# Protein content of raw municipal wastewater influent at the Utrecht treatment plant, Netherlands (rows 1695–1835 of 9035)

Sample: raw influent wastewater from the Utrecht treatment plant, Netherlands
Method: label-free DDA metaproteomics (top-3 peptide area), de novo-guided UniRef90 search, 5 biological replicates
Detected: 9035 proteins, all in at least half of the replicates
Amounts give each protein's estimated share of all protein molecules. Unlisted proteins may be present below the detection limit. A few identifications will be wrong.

{"rank": 1695, "gene_or_accession": "groEL1", "protein_name": "Chaperonin GroEL 1", "matched_species": "Streptomyces albus", "share (ppm)": 99}
{"rank": 1696, "gene_or_accession": "BJN41_03430", "protein_name": "OmpA-like domain-containing protein", "matched_species": "Acinetobacter towneri", "share (ppm)": 99}
{"rank": 1697, "gene_or_accession": "tpx", "protein_name": "Thiol peroxidase", "matched_species": "Arcobacter acticola", "share (ppm)": 99}
{"rank": 1698, "gene_or_accession": "A0A943ULJ6", "protein_name": "OmpA family protein", "matched_species": "", "share (ppm)": 98}
{"rank": 1699, "gene_or_accession": "R6C7J1", "protein_name": "ABC transporter solute-binding protein", "matched_species": "", "share (ppm)": 98}
{"rank": 1700, "gene_or_accession": "crt", "protein_name": "3-hydroxybutyryl-CoA dehydratase", "matched_species": "Subdoligranulum variabile", "share (ppm)": 98}
{"rank": 1701, "gene_or_accession": "C4N26_11515", "protein_name": "ABC transporter substrate-binding protein", "matched_species": "Faecalibacterium prausnitzii", "share (ppm)": 98}
{"rank": 1702, "gene_or_accession": "SUBVAR_04944", "protein_name": "Rubredoxin", "matched_species": "Subdoligranulum variabile", "share (ppm)": 98}
{"rank": 1703, "gene_or_accession": "UniRef90_UPI001EDD9215", "protein_name": "flagellin", "matched_species": "", "share (ppm)": 98}
{"rank": 1704, "gene_or_accession": "A0A1C5ZJU4", "protein_name": "Cohesin domain", "matched_species": "", "share (ppm)": 98}
{"rank": 1705, "gene_or_accession": "G2HXD6", "protein_name": "Aconitate hydratase B", "matched_species": "", "share (ppm)": 98}
{"rank": 1706, "gene_or_accession": "DW026_09730", "protein_name": "Meso-diaminopimelate D-dehydrogenase", "matched_species": "Segatella copri", "share (ppm)": 98}
{"rank": 1707, "gene_or_accession": "LOC110755031", "protein_name": "Vicilin-like antimicrobial peptides 2-2", "matched_species": "Prunus avium", "share (ppm)": 98}
{"rank": 1708, "gene_or_accession": "GON26_09375", "protein_name": "SusC/RagA family TonB-linked outer membrane protein", "matched_species": "Flavobacterium hydrocarbonoxydans", "share (ppm)": 98}
{"rank": 1709, "gene_or_accession": "A0A3P1VY01", "protein_name": "Aldehyde-alcohol dehydrogenase", "matched_species": "", "share (ppm)": 98}
{"rank": 1710, "gene_or_accession": "R6D7F5", "protein_name": "NifU homolog involved in Fe-S cluster formation", "matched_species": "", "share (ppm)": 97}
{"rank": 1711, "gene_or_accession": "A0A255RID7", "protein_name": "Malate dehydrogenase", "matched_species": "", "share (ppm)": 97}
{"rank": 1712, "gene_or_accession": "CEACAM6", "protein_name": "Cell adhesion molecule CEACAM6", "matched_species": "Homo sapiens", "share (ppm)": 97}
{"rank": 1713, "gene_or_accession": "A0A9D8QSI0", "protein_name": "Acyl carrier protein", "matched_species": "", "share (ppm)": 97}
{"rank": 1714, "gene_or_accession": "hemE", "protein_name": "Uroporphyrinogen decarboxylase", "matched_species": "Arcobacter sp. AZ-2023", "share (ppm)": 97}
{"rank": 1715, "gene_or_accession": "UniRef100_UPI00112F00F7", "protein_name": "uroporphyrinogen decarboxylase", "matched_species": "", "share (ppm)": 97}
{"rank": 1716, "gene_or_accession": "MPO", "protein_name": "Myeloperoxidase", "matched_species": "Homo sapiens", "share (ppm)": 97}
{"rank": 1717, "gene_or_accession": "PKP1", "protein_name": "Plakophilin-1", "matched_species": "Homo sapiens", "share (ppm)": 97}
{"rank": 1718, "gene_or_accession": "DWW35_15250", "protein_name": "Cell surface protein", "matched_species": "Segatella copri", "share (ppm)": 97}
{"rank": 1719, "gene_or_accession": "APX70_06080", "protein_name": "Ribosomal protein S7", "matched_species": "Pseudomonas syringae", "share (ppm)": 97}
{"rank": 1720, "gene_or_accession": "rpsG", "protein_name": "Small ribosomal subunit protein uS7", "matched_species": "Pseudomonas syringae", "share (ppm)": 97}
{"rank": 1721, "gene_or_accession": "fusA", "protein_name": "Elongation factor G", "matched_species": "Flavobacterium weaverense", "share (ppm)": 97}
{"rank": 1722, "gene_or_accession": "UniRef90_UPI002FF2CE33", "protein_name": "DUF5115 domain-containing protein", "matched_species": "", "share (ppm)": 96}
{"rank": 1723, "gene_or_accession": "UniRef90_UPI002621E84B", "protein_name": "DUF5115 domain-containing protein", "matched_species": "", "share (ppm)": 96}
{"rank": 1724, "gene_or_accession": "F7D42_10770", "protein_name": "DUF5115 domain-containing protein", "matched_species": "Segatella copri", "share (ppm)": 96}
{"rank": 1725, "gene_or_accession": "UniRef90_UPI002FF30B5A", "protein_name": "DUF5115 domain-containing protein", "matched_species": "", "share (ppm)": 96}
{"rank": 1726, "gene_or_accession": "UniRef90_UPI000E903DA3", "protein_name": "DUF5115 domain-containing protein", "matched_species": "", "share (ppm)": 96}
{"rank": 1727, "gene_or_accession": "OQ279_16000", "protein_name": "SusC/RagA family TonB-linked outer membrane protein", "matched_species": "Salinimicrobium profundisediminis", "share (ppm)": 96}
{"rank": 1728, "gene_or_accession": "rplP", "protein_name": "Large ribosomal subunit protein uL16", "matched_species": "Aliarcobacter cryaerophilus", "share (ppm)": 96}
{"rank": 1729, "gene_or_accession": "SAMN05421643_1641", "protein_name": "nitric oxide dioxygenase", "matched_species": "Acinetobacter kyonggiensis", "share (ppm)": 96}
{"rank": 1730, "gene_or_accession": "A0A257ECQ6", "protein_name": "DUF4214 domain-containing protein", "matched_species": "", "share (ppm)": 96}
{"rank": 1731, "gene_or_accession": "W0NXR5", "protein_name": "Heat resistance protein YfdX1", "matched_species": "Klebsiella pneumoniae", "share (ppm)": 96}
{"rank": 1732, "gene_or_accession": "DI542_13110", "protein_name": "OmpW family protein", "matched_species": "Acinetobacter johnsonii", "share (ppm)": 96}
{"rank": 1733, "gene_or_accession": "S100A14", "protein_name": "Protein S100-A14", "matched_species": "Homo sapiens", "share (ppm)": 96}
{"rank": 1734, "gene_or_accession": "A0A2J7VX81", "protein_name": "Phasin domain-containing protein", "matched_species": "", "share (ppm)": 96}
{"rank": 1735, "gene_or_accession": "atpH", "protein_name": "ATP synthase subunit delta", "matched_species": "Arcobacter acticola", "share (ppm)": 96}
{"rank": 1736, "gene_or_accession": "dnaK", "protein_name": "Chaperone protein DnaK", "matched_species": "Brachymonas denitrificans", "share (ppm)": 96}
{"rank": 1737, "gene_or_accession": "Premu_0335", "protein_name": "DUF2795 domain-containing protein", "matched_species": "Hallella multisaccharivorax", "share (ppm)": 95}
{"rank": 1738, "gene_or_accession": "NCTC10465_01658", "protein_name": "Opacity protein and related surface antigens", "matched_species": "Faucicola osloensis", "share (ppm)": 95}
{"rank": 1739, "gene_or_accession": "UniRef90_UPI002113B0CB", "protein_name": "SusC/RagA family TonB-linked outer membrane protein", "matched_species": "", "share (ppm)": 95}
{"rank": 1740, "gene_or_accession": "fusA_1", "protein_name": "Elongation factor G", "matched_species": "Faecalibacterium prausnitzii", "share (ppm)": 95}
{"rank": 1741, "gene_or_accession": "A0A2E6IKL3", "protein_name": "Glutamate dehydrogenase", "matched_species": "", "share (ppm)": 94}
{"rank": 1742, "gene_or_accession": "A0A653UPQ1", "protein_name": "Phosphoenolpyruvate carboxykinase (ATP)", "matched_species": "", "share (ppm)": 94}
{"rank": 1743, "gene_or_accession": "FYJ72_01865", "protein_name": "Efflux transporter outer membrane subunit", "matched_species": "Segatella copri", "share (ppm)": 94}
{"rank": 1744, "gene_or_accession": "atpA", "protein_name": "ATP synthase subunit alpha", "matched_species": "Arcobacter acticola", "share (ppm)": 94}
{"rank": 1745, "gene_or_accession": "rpsH", "protein_name": "Small ribosomal subunit protein uS8", "matched_species": "Aliarcobacter butzleri", "share (ppm)": 94}
{"rank": 1746, "gene_or_accession": "tuf", "protein_name": "Elongation factor Tu", "matched_species": "Phocaeicola vulgatus", "share (ppm)": 94}
{"rank": 1747, "gene_or_accession": "UniRef90_UPI00202BBAC1", "protein_name": "Omi-9 light chain", "matched_species": "", "share (ppm)": 94}
{"rank": 1748, "gene_or_accession": "UniRef90_UPI0009A83F2C", "protein_name": "flagellin", "matched_species": "", "share (ppm)": 94}
{"rank": 1749, "gene_or_accession": "Q12AW2", "protein_name": "Amino acid/amide ABC transporter substrate-binding protein HAAT family", "matched_species": "", "share (ppm)": 93}
{"rank": 1750, "gene_or_accession": "BJI46_13365", "protein_name": "30S ribosomal protein S1", "matched_species": "Acinetobacter qingfengensis", "share (ppm)": 93}
{"rank": 1751, "gene_or_accession": "UniRef90_UPI000620A91D", "protein_name": "Ig gamma-1 chain C region", "matched_species": "", "share (ppm)": 93}
{"rank": 1752, "gene_or_accession": "rpsJ", "protein_name": "Small ribosomal subunit protein uS10", "matched_species": "Aeromonas salmonicida", "share (ppm)": 93}
{"rank": 1753, "gene_or_accession": "rpsJ", "protein_name": "Small ribosomal subunit protein uS10", "matched_species": "Tolumonas auensis", "share (ppm)": 93}
{"rank": 1754, "gene_or_accession": "A0A9E0A986", "protein_name": "Urease accessory protein UreG", "matched_species": "", "share (ppm)": 93}
{"rank": 1755, "gene_or_accession": "A0A9D9ZK22", "protein_name": "Succinate dehydrogenase/fumarate reductase iron-sulfur subunit", "matched_species": "", "share (ppm)": 93}
{"rank": 1756, "gene_or_accession": "UniRef90_UPI00189E9593", "protein_name": "flagellin", "matched_species": "", "share (ppm)": 92}
{"rank": 1757, "gene_or_accession": "ilvC", "protein_name": "Ketol-acid reductoisomerase (NADP(+))", "matched_species": "Acinetobacter baylyi", "share (ppm)": 92}
{"rank": 1758, "gene_or_accession": "DWV60_15475", "protein_name": "TonB-dependent receptor", "matched_species": "Segatella copri", "share (ppm)": 92}
{"rank": 1759, "gene_or_accession": "UniRef90_UPI002006A081", "protein_name": "elongation factor Tu", "matched_species": "", "share (ppm)": 92}
{"rank": 1760, "gene_or_accession": "A0A1Y0NEN1", "protein_name": "Putative 3-hydroxyacyl-CoA dehydrogenase", "matched_species": "", "share (ppm)": 92}
{"rank": 1761, "gene_or_accession": "A0A1C5TC86", "protein_name": "Trifunctional nucleotide phosphoesterase protein YfkN", "matched_species": "", "share (ppm)": 92}
{"rank": 1762, "gene_or_accession": "G2HWH9", "protein_name": "Argininosuccinate synthase", "matched_species": "", "share (ppm)": 92}
{"rank": 1763, "gene_or_accession": "CRV08_12420", "protein_name": "Flagellin", "matched_species": "Halarcobacter ebronensis", "share (ppm)": 92}
{"rank": 1764, "gene_or_accession": "ANXA4", "protein_name": "Annexin A4", "matched_species": "Homo sapiens", "share (ppm)": 92}
{"rank": 1765, "gene_or_accession": "rpsS", "protein_name": "Small ribosomal subunit protein uS19", "matched_species": "Acinetobacter baylyi", "share (ppm)": 92}
{"rank": 1766, "gene_or_accession": "UniRef90_UPI001BD258F4", "protein_name": "3-hydroxyacyl-CoA dehydrogenase NAD-binding domain-containing protein", "matched_species": "", "share (ppm)": 91}
{"rank": 1767, "gene_or_accession": "BJN41_03290", "protein_name": "TolC family outer membrane protein", "matched_species": "Acinetobacter towneri", "share (ppm)": 91}
{"rank": 1768, "gene_or_accession": "leuC", "protein_name": "3-isopropylmalate dehydratase large subunit", "matched_species": "Aquirhabdus parva", "share (ppm)": 91}
{"rank": 1769, "gene_or_accession": "leuC", "protein_name": "3-isopropylmalate dehydratase large subunit", "matched_species": "Moraxella catarrhalis", "share (ppm)": 91}
{"rank": 1770, "gene_or_accession": "rplP", "protein_name": "Large ribosomal subunit protein uL16", "matched_species": "Acinetobacter gerneri", "share (ppm)": 91}
{"rank": 1771, "gene_or_accession": "SAMN05660349_00352", "protein_name": "Peptidyl-prolyl cis-trans isomerase", "matched_species": "Parabacteroides chartae", "share (ppm)": 91}
{"rank": 1772, "gene_or_accession": "A0A1I5P1X9", "protein_name": "Acetyl-CoA acetyltransferase", "matched_species": "", "share (ppm)": 91}
{"rank": 1773, "gene_or_accession": "glyS", "protein_name": "Glycine--tRNA ligase beta subunit", "matched_species": "Aliarcobacter cryaerophilus", "share (ppm)": 91}
{"rank": 1774, "gene_or_accession": "hcp", "protein_name": "Hydroxylamine reductase", "matched_species": "Aeromonas hydrophila", "share (ppm)": 91}
{"rank": 1775, "gene_or_accession": "UniRef100_UPI00112F30EF", "protein_name": "c-type cytochrome", "matched_species": "", "share (ppm)": 91}
{"rank": 1776, "gene_or_accession": "UniRef100_UPI00112F4416", "protein_name": "major outer membrane protein", "matched_species": "", "share (ppm)": 91}
{"rank": 1777, "gene_or_accession": "pnp", "protein_name": "Polyribonucleotide nucleotidyltransferase", "matched_species": "Zoogloea ramigera", "share (ppm)": 91}
{"rank": 1778, "gene_or_accession": "DCD", "protein_name": "Dermcidin", "matched_species": "Homo sapiens", "share (ppm)": 91}
{"rank": 1779, "gene_or_accession": "F7D20_03355", "protein_name": "branched-chain-amino-acid transaminase", "matched_species": "Segatella copri", "share (ppm)": 91}
{"rank": 1780, "gene_or_accession": "SAMN05216375_10821", "protein_name": "Bacterial extracellular solute-binding protein", "matched_species": "Trichococcus ilyis", "share (ppm)": 91}
{"rank": 1781, "gene_or_accession": "rplB", "protein_name": "Large ribosomal subunit protein uL2", "matched_species": "Faecalibacterium duncaniae", "share (ppm)": 91}
{"rank": 1782, "gene_or_accession": "uxaB", "protein_name": "Altronate oxidoreductase", "matched_species": "Prevotella lacticifex", "share (ppm)": 91}
{"rank": 1783, "gene_or_accession": "A0A351M3D3", "protein_name": "Xylose isomerase", "matched_species": "", "share (ppm)": 91}
{"rank": 1784, "gene_or_accession": "AN401_04210", "protein_name": "Formate acetyltransferase", "matched_species": "Zobellella denitrificans", "share (ppm)": 90}
{"rank": 1785, "gene_or_accession": "AWB82_05305", "protein_name": "nitrate reductase (quinone)", "matched_species": "Caballeronia glebae", "share (ppm)": 90}
{"rank": 1786, "gene_or_accession": "P02789", "protein_name": "Ovotransferrin", "matched_species": "Gallus gallus", "share (ppm)": 90}
{"rank": 1787, "gene_or_accession": "A0A5C2G0A7", "protein_name": "IGL c987_light_IGKV3-11_IGKJ4", "matched_species": "Homo sapiens", "share (ppm)": 90}
{"rank": 1788, "gene_or_accession": "A0A1G6DE91", "protein_name": "Large ribosomal subunit protein uL5", "matched_species": "", "share (ppm)": 90}
{"rank": 1789, "gene_or_accession": "BN765_01486", "protein_name": "Multiple sugar transport system substrate-binding protein", "matched_species": "Lachnospira eligens", "share (ppm)": 90}
{"rank": 1790, "gene_or_accession": "UniRef90_UPI0016516D2C", "protein_name": "extracellular solute-binding protein", "matched_species": "", "share (ppm)": 90}
{"rank": 1791, "gene_or_accession": "yjiY", "protein_name": "Inner membrane protein YjiY", "matched_species": "Faecalibacterium prausnitzii", "share (ppm)": 90}
{"rank": 1792, "gene_or_accession": "AACT_0557", "protein_name": "Cytochrome d1 heme domain protein (Cytochrome cbb3 domain)", "matched_species": "Arcobacter acticola", "share (ppm)": 90}
{"rank": 1793, "gene_or_accession": "RMP68_04905", "protein_name": "Flagellar hook protein FlgE", "matched_species": "Arcobacter cryaerophilus", "share (ppm)": 90}
{"rank": 1794, "gene_or_accession": "purB", "protein_name": "Adenylosuccinate lyase", "matched_species": "Aliarcobacter butzleri", "share (ppm)": 90}
{"rank": 1795, "gene_or_accession": "EUBREC_3252", "protein_name": "Flagellin", "matched_species": "Agathobacter rectalis", "share (ppm)": 90}
{"rank": 1796, "gene_or_accession": "UniRef90_UPI00001124CA", "protein_name": "plasma serine protease inhibitor", "matched_species": "", "share (ppm)": 90}
{"rank": 1797, "gene_or_accession": "SERPINA5", "protein_name": "Plasma serine protease inhibitor", "matched_species": "Homo sapiens", "share (ppm)": 90}
{"rank": 1798, "gene_or_accession": "SERPINA5", "protein_name": "Serpin family A member 5", "matched_species": "Gorilla gorilla", "share (ppm)": 90}
{"rank": 1799, "gene_or_accession": "SAMN02745977_00801", "protein_name": "Nitrous-oxide reductase", "matched_species": "Brachymonas denitrificans", "share (ppm)": 90}
{"rank": 1800, "gene_or_accession": "LOC111017005", "protein_name": "Histone H4", "matched_species": "Momordica charantia", "share (ppm)": 90}
{"rank": 1801, "gene_or_accession": "UniRef90_UPI0012F4B456", "protein_name": "uncharacterized protein LOC101218464", "matched_species": "", "share (ppm)": 90}
{"rank": 1802, "gene_or_accession": "LOC111006180", "protein_name": "Histone H4", "matched_species": "Momordica charantia", "share (ppm)": 90}
{"rank": 1803, "gene_or_accession": "ALIPUT_02266", "protein_name": "Thioredoxin domain-containing protein", "matched_species": "Alistipes putredinis", "share (ppm)": 89}
{"rank": 1804, "gene_or_accession": "UniRef90_UPI00260A6E74", "protein_name": "phosphate ABC transporter substrate-binding protein PstS", "matched_species": "", "share (ppm)": 89}
{"rank": 1805, "gene_or_accession": "R5UZM0", "protein_name": "Carbohydrate ABC transporter substrate-binding protein CUT1 family (TC 3.A.1.1.-)", "matched_species": "", "share (ppm)": 89}
{"rank": 1806, "gene_or_accession": "UniRef90_UPI0004075CF2", "protein_name": "elongation factor Tu", "matched_species": "", "share (ppm)": 89}
{"rank": 1807, "gene_or_accession": "rplL", "protein_name": "Large ribosomal subunit protein bL12", "matched_species": "Alistipes shahii", "share (ppm)": 89}
{"rank": 1808, "gene_or_accession": "PREVCOP_06472", "protein_name": "Uncharacterized protein", "matched_species": "Segatella copri", "share (ppm)": 89}
{"rank": 1809, "gene_or_accession": "UniRef100_UPI0005AB2744", "protein_name": "DNA-directed RNA polymerase subunit alpha", "matched_species": "", "share (ppm)": 89}
{"rank": 1810, "gene_or_accession": "UniRef100_UPI00227B6EAA", "protein_name": "DNA-directed RNA polymerase subunit alpha", "matched_species": "", "share (ppm)": 89}
{"rank": 1811, "gene_or_accession": "UniRef100_UPI00191E0445", "protein_name": "DNA-directed RNA polymerase subunit alpha", "matched_species": "", "share (ppm)": 89}
{"rank": 1812, "gene_or_accession": "UniRef100_UPI002B49D797", "protein_name": "DNA-directed RNA polymerase subunit alpha", "matched_species": "", "share (ppm)": 89}
{"rank": 1813, "gene_or_accession": "UniRef100_UPI0006A59658", "protein_name": "DNA-directed RNA polymerase subunit alpha", "matched_species": "", "share (ppm)": 89}
{"rank": 1814, "gene_or_accession": "UniRef100_UPI0005B4305B", "protein_name": "DNA-directed RNA polymerase subunit alpha", "matched_species": "", "share (ppm)": 89}
{"rank": 1815, "gene_or_accession": "A0A2I8QXF7", "protein_name": "DNA-directed RNA polymerase subunit alpha", "matched_species": "", "share (ppm)": 89}
{"rank": 1816, "gene_or_accession": "UniRef100_UPI00191DD59C", "protein_name": "DNA-directed RNA polymerase subunit alpha", "matched_species": "", "share (ppm)": 89}
{"rank": 1817, "gene_or_accession": "UniRef100_UPI0005F06F81", "protein_name": "DNA-directed RNA polymerase subunit alpha", "matched_species": "", "share (ppm)": 89}
{"rank": 1818, "gene_or_accession": "UniRef100_UPI001EED84AB", "protein_name": "DNA-directed RNA polymerase subunit alpha", "matched_species": "", "share (ppm)": 89}
{"rank": 1819, "gene_or_accession": "UniRef100_UPI000280832C", "protein_name": "DNA-directed RNA polymerase subunit alpha", "matched_species": "", "share (ppm)": 89}
{"rank": 1820, "gene_or_accession": "UniRef100_UPI00214DFE5B", "protein_name": "DNA-directed RNA polymerase subunit alpha", "matched_species": "", "share (ppm)": 89}
{"rank": 1821, "gene_or_accession": "UniRef100_UPI00266702EE", "protein_name": "DNA-directed RNA polymerase subunit alpha", "matched_species": "", "share (ppm)": 89}
{"rank": 1822, "gene_or_accession": "UniRef100_UPI001E3CF949", "protein_name": "DNA-directed RNA polymerase subunit alpha", "matched_species": "", "share (ppm)": 89}
{"rank": 1823, "gene_or_accession": "UniRef100_UPI002B49EAA2", "protein_name": "DNA-directed RNA polymerase subunit alpha", "matched_species": "", "share (ppm)": 89}
{"rank": 1824, "gene_or_accession": "rpoA", "protein_name": "DNA-directed RNA polymerase subunit alpha", "matched_species": "Aeromonas sobria", "share (ppm)": 89}
{"rank": 1825, "gene_or_accession": "UniRef100_UPI002B4A121A", "protein_name": "DNA-directed RNA polymerase subunit alpha", "matched_species": "", "share (ppm)": 89}
{"rank": 1826, "gene_or_accession": "UniRef100_UPI003004E924", "protein_name": "DNA-directed RNA polymerase subunit alpha", "matched_species": "", "share (ppm)": 89}
{"rank": 1827, "gene_or_accession": "UniRef100_UPI000F7B90C4", "protein_name": "DNA-directed RNA polymerase subunit alpha", "matched_species": "", "share (ppm)": 89}
{"rank": 1828, "gene_or_accession": "UniRef100_UPI00223F425C", "protein_name": "DNA-directed RNA polymerase subunit alpha", "matched_species": "", "share (ppm)": 89}
{"rank": 1829, "gene_or_accession": "A0A1Q5VLY1", "protein_name": "DNA-directed RNA polymerase subunit alpha", "matched_species": "", "share (ppm)": 89}
{"rank": 1830, "gene_or_accession": "UniRef100_UPI001BFCAA7B", "protein_name": "DNA-directed RNA polymerase subunit alpha", "matched_species": "", "share (ppm)": 89}
{"rank": 1831, "gene_or_accession": "UniRef100_UPI001FD29E17", "protein_name": "DNA-directed RNA polymerase subunit alpha", "matched_species": "", "share (ppm)": 89}
{"rank": 1832, "gene_or_accession": "alsB", "protein_name": "D-allose-binding periplasmic protein", "matched_species": "[Ruminococcus] torques", "share (ppm)": 89}
{"rank": 1833, "gene_or_accession": "UniRef100_UPI002B464CCF", "protein_name": "50S ribosomal protein L24", "matched_species": "", "share (ppm)": 89}
{"rank": 1834, "gene_or_accession": "UniRef100_UPI00225661FE", "protein_name": "50S ribosomal protein L24", "matched_species": "", "share (ppm)": 89}
{"rank": 1835, "gene_or_accession": "UniRef100_UPI001CC3EBDB", "protein_name": "50S ribosomal protein L24", "matched_species": "", "share (ppm)": 89}